# Oryza sativa Os06g0175900 – Os06g0175900 protein

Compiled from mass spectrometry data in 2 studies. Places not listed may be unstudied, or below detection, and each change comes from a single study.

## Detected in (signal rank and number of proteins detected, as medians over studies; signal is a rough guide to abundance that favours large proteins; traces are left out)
- seed; #1300 of 6000 (1 study)
- leaf; #2500 of 7700 (2 studies, 1600 to 3500)

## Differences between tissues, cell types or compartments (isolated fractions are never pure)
- seed vs leaf — Oryza sativa — 3.6× higher (n=3)